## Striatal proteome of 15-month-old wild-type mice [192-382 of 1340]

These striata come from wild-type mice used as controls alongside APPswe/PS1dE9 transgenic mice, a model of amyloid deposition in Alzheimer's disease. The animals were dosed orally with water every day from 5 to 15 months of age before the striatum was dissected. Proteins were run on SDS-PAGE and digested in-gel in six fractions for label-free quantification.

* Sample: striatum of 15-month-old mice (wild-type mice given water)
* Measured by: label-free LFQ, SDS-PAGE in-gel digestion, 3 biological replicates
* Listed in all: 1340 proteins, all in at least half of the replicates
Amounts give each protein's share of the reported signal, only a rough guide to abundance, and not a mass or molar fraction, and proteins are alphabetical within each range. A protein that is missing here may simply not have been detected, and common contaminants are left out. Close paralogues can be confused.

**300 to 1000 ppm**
Gene,Name
Acly,ATP-citrate synthase
Acot7,Cytosolic acyl coenzyme A thioester hydrolase
Actn2,Alpha-actinin-2
Actr2,Actin-related protein 2
Actr3,Actin-related protein 3
Add1,Alpha-adducin
Ak1,Adenylate kinase isoenzyme 1
Akap5,A-kinase anchor protein 5
Akr1a1,Aldo-keto reductase family 1 member A1
Akr1b1,Aldo-keto reductase family 1 member B1
Aldh5a1,"Succinate-semialdehyde dehydrogenase, mitochondrial"
Amph,Amphiphysin
Anp32a,Acidic leucine-rich nuclear phosphoprotein 32 family member A
Ap1b1,AP-1 complex subunit beta-1
Ap2a2,AP-2 complex subunit alpha-2
Ap2m1,AP-2 complex subunit mu
Arpc1a,Actin-related protein 2/3 complex subunit 1A
Arpc2,Actin-related protein 2/3 complex subunit 2
Arpc3,Actin-related protein 2/3 complex subunit 3
Arpc4,Actin-related protein 2/3 complex subunit 4
Arpc5l,Actin-related protein 2/3 complex subunit 5-like protein
Atp1b2,Sodium/potassium-transporting ATPase subunit beta-2
Atp2a2,Sarcoplasmic/endoplasmic reticulum calcium ATPase 2
Atp2b2,Plasma membrane calcium-transporting ATPase 2
Atp5me,"ATP synthase F(0) complex subunit e, mitochondrial"
Atp5mg,"ATP synthase F(0) complex subunit g, mitochondrial"
Atp6v0a1,V-type proton ATPase 116 kDa subunit a 1
Atp6v0d1,V-type proton ATPase subunit d 1
Atp6v1c1,V-type proton ATPase subunit C 1
Atp6v1d,V-type proton ATPase subunit D
Atp6v1h,V-type proton ATPase subunit H
Baiap2,BAR/IMD domain-containing adapter protein 2
Bin1,Myc box-dependent-interacting protein 1
Bsn,Protein bassoon
Cadm2,Cell adhesion molecule 2
Cadm3,Cell adhesion molecule 3
Cadps,Calcium-dependent secretion activator 1
Calb1,Calbindin
Calr,Calreticulin
Camkv,CaM kinase-like vesicle-associated protein
Cand1,Cullin-associated NEDD8-dissociated protein 1
Cap1,Adenylyl cyclase-associated protein 1
Capza2,F-actin-capping protein subunit alpha-2
Capzb,F-actin-capping protein subunit beta
Cbr1,Carbonyl reductase [NADPH] 1
Cct2,T-complex protein 1 subunit beta
Cct3,T-complex protein 1 subunit gamma
Cct5,T-complex protein 1 subunit epsilon
Cct8,T-complex protein 1 subunit theta
Cdc42,Cell division control protein 42 homolog
Cisd1,CDGSH iron-sulfur domain-containing protein 1
Cldn11,Claudin-11
Coro1a,Coronin-1A
Cox6b1,Cytochrome c oxidase subunit 6B1
Cox6c,Cytochrome c oxidase subunit 6C
Cyfip2,Cytoplasmic FMR1-interacting protein 2
Ddah1,"N(G),N(G)-dimethylarginine dimethylaminohydrolase 1"
Dlat,"Dihydrolipoyllysine-residue acetyltransferase component of pyruvate dehydrogenase complex, mitochondrial"
Dlg4,Disks large homolog 4
Dlst,"Dihydrolipoyllysine-residue succinyltransferase component of 2-oxoglutarate dehydrogenase complex, mitochondrial"
Dnm1l,Dynamin-1-like protein
Dpysl4,Dihydropyrimidinase-related protein 4
Dpysl5,Dihydropyrimidinase-related protein 5
Dstn,Destrin
Eef1a2,Elongation factor 1-alpha 2
Eef2,Elongation factor 2
Efhd2,EF-hand domain-containing protein D2
Epb41l1,Band 4.1-like protein 1
Etfa,"Electron transfer flavoprotein subunit alpha, mitochondrial"
Fasn,Fatty acid synthase
Fth1,Ferritin heavy chain
Gatd3,"Glutamine amidotransferase-like class 1 domain-containing protein 3, mitochondrial"
Gda,Guanine deaminase
Glo1,Lactoylglutathione lyase
Glod4,Glyoxalase domain-containing protein 4
Gls,"Glutaminase kidney isoform, mitochondrial"
Gnai1,Guanine nucleotide-binding protein G(i) subunit alpha-1
Gnaq,Guanine nucleotide-binding protein G(q) subunit alpha
Gpm6b,Neuronal membrane glycoprotein M6-b
Gstm5,Glutathione S-transferase Mu 5
Hnrnpa1,Heterogeneous nuclear ribonucleoprotein A1
Hnrnpk,Heterogeneous nuclear ribonucleoprotein K
Homer1,Homer protein homolog 1
Hpcal4,Hippocalcin-like protein 4
Hprt1,Hypoxanthine-guanine phosphoribosyltransferase
Hsp90b1,Endoplasmin
Hspa12a,Heat shock 70 kDa protein 12A
Hspa4,Heat shock 70 kDa protein 4
Hspa5,Endoplasmic reticulum chaperone BiP
Hspa9,"Stress-70 protein, mitochondrial"
Hsph1,Heat shock protein 105 kDa
Immt,MICOS complex subunit Mic60
Lsamp,Limbic system-associated membrane protein
Mag,Myelin-associated glycoprotein
Map1b,Microtubule-associated protein 1B
Mobp,Myelin-associated oligodendrocyte basic protein
Myh10,Myosin-10
Myo5a,Unconventional myosin-Va
Napg,Gamma-soluble NSF attachment protein
Ncan,Neurocan core protein
Ndufa10,"NADH dehydrogenase [ubiquinone] 1 alpha subcomplex subunit 10, mitochondrial"
Ndufa12,NADH dehydrogenase [ubiquinone] 1 alpha subcomplex subunit 12
Ndufa4,Cytochrome c oxidase subunit NDUFA4
Ndufa9,"NADH dehydrogenase [ubiquinone] 1 alpha subcomplex subunit 9, mitochondrial"
Ndufb10,NADH dehydrogenase [ubiquinone] 1 beta subcomplex subunit 10
Ndufb4,NADH dehydrogenase [ubiquinone] 1 beta subcomplex subunit 4
Ndufs2,"NADH dehydrogenase [ubiquinone] iron-sulfur protein 2, mitochondrial"
Ndufs7,"NADH dehydrogenase [ubiquinone] iron-sulfur protein 7, mitochondrial"
Ndufv1,"NADH dehydrogenase [ubiquinone] flavoprotein 1, mitochondrial"
Nefh,Neurofilament heavy polypeptide
Nfasc,Neurofascin
Nipsnap1,Protein NipSnap homolog 1
Nipsnap2,Protein NipSnap homolog 2
Npepps,Puromycin-sensitive aminopeptidase
Nptn,Neuroplastin
Ogdh,2-oxoglutarate dehydrogenase complex component E1
Ogdhl,"2-oxoglutarate dehydrogenase-like, mitochondrial"
Opa1,"Dynamin-like GTPase OPA1, mitochondrial"
Otub1,Ubiquitin thioesterase OTUB1
Oxct1,"Succinyl-CoA:3-ketoacid coenzyme A transferase 1, mitochondrial"
Park7,Parkinson disease protein 7 homolog
Pc,"Pyruvate carboxylase, mitochondrial"
Pcmt1,Protein-L-isoaspartate(D-aspartate) O-methyltransferase
Pde10a,"cAMP and cAMP-inhibited cGMP 3',5'-cyclic phosphodiesterase 10A"
Pde2a,"cGMP-dependent 3',5'-cyclic phosphodiesterase"
Pdia3,Protein disulfide-isomerase A3
Pdxp,Chronophin
Pfkm,"ATP-dependent 6-phosphofructokinase, muscle type"
Pfkp,"ATP-dependent 6-phosphofructokinase, platelet type"
Pfn1,Profilin-1
Pfn2,Profilin-2
Phb2,Prohibitin-2
Phf24,PHD finger protein 24
Phyhip,Phytanoyl-CoA hydroxylase-interacting protein
Pitpna,Phosphatidylinositol transfer protein alpha isoform
Plcb1,"1-phosphatidylinositol 4,5-bisphosphate phosphodiesterase beta-1"
Plec,Plectin
Ppp1r7,Protein phosphatase 1 regulatory subunit 7
Ppp2ca,Serine/threonine-protein phosphatase 2A catalytic subunit alpha isoform
Ppp2r2a,Serine/threonine-protein phosphatase 2A 55 kDa regulatory subunit B alpha isoform
Prdx3,"Thioredoxin-dependent peroxide reductase, mitochondrial"
Prkacb,cAMP-dependent protein kinase catalytic subunit beta
Prkar2b,cAMP-dependent protein kinase type II-beta regulatory subunit
Prkcb,Protein kinase C beta type
Pura,Transcriptional activator protein Pur-alpha
Pygb,"Glycogen phosphorylase, brain form"
Qdpr,Dihydropteridine reductase
Rab10,Ras-related protein Rab-10
Rab11b/Rab11a,Ras-related protein Rab-11B
Rab14,Ras-related protein Rab-14
Rab1a,Ras-related protein Rab-1A
Rab2a,Ras-related protein Rab-2A
Rab5c,Ras-related protein Rab-5C
Rab7a,Ras-related protein Rab-7a
Ran,GTP-binding nuclear protein Ran
Rap1b,Ras-related protein Rap-1b
Rap1gds1,Rap1 GTPase-GDP dissociation stimulator 1
Rhob,Rho-related GTP-binding protein RhoB
Rpl18,Large ribosomal subunit protein eL18
Rps27a,Ubiquitin-ribosomal protein eS31 fusion protein
Rtn4,Reticulon-4
Scrn1,Secernin-1
Sdha,"Succinate dehydrogenase [ubiquinone] flavoprotein subunit, mitochondrial"
Sdhb,"Succinate dehydrogenase [ubiquinone] iron-sulfur subunit, mitochondrial"
Septin11,Septin-11
Septin8,Septin-8
Sirpa,Tyrosine-protein phosphatase non-receptor type substrate 1
Sirt2,NAD-dependent protein deacetylase sirtuin-2
Slc12a5,Solute carrier family 12 member 5
Slc1a3,Excitatory amino acid transporter 1
Slc25a11,Mitochondrial 2-oxoglutarate/malate carrier protein
Slc25a22,Mitochondrial glutamate carrier 1
Sncb,Beta-synuclein
Srr,Serine racemase
Stip1,Stress-induced-phosphoprotein 1
Stmn1,Stathmin
Sucla2,"Succinate--CoA ligase [ADP-forming] subunit beta, mitochondrial"
Sv2a,Synaptic vesicle glycoprotein 2A
Synj1,Synaptojanin-1
Tagln3,Transgelin-3
Taldo1,Transaldolase
Tkt,Transketolase
Tmod2,Tropomodulin-2
Tnr,Tenascin-R
Tomm70,Mitochondrial import receptor subunit TOM70
Ube2n,Ubiquitin-conjugating enzyme E2 N
Ube2v2,Ubiquitin-conjugating enzyme E2 variant 2
Usp5,Ubiquitin carboxyl-terminal hydrolase 5
Vapa,Vesicle-associated membrane protein-associated protein A
Vdac3,Non-selective voltage-gated ion channel VDAC3
Vsnl1,Visinin-like protein 1